## Phytanoyl-CoA hydroxylase interacting protein-like (PHYHIPL), Bos taurus

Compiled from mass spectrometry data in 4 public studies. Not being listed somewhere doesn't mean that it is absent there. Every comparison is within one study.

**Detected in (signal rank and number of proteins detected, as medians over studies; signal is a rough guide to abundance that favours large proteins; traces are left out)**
arcuate nucleus [no. 510 of 4300 (1 study)]
vitreous humor [no. 400 of 1200 (1 study)]
cerebral cortex [no. 460 of 1200 (1 study)]
kidney [no. 1200 of 5200 (1 study)]